**IQUB (IQ motif and ubiquitin-like domain-containing protein) in Homo sapiens**

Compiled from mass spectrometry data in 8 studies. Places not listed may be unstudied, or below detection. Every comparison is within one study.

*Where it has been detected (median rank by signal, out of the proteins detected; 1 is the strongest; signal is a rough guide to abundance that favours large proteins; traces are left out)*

sperm | #1300 of 4500 (6 studies, 530 to 2300)
small airway | #1800 of 2600 (1 study)

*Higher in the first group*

late basophilic stage vs proerythroblast/early basophilic stage, in FACS-sorted erythroid cells from in vitro differentiation of human CD34+ hematopoietic stem and progenitor cells: 1.6x (n=4)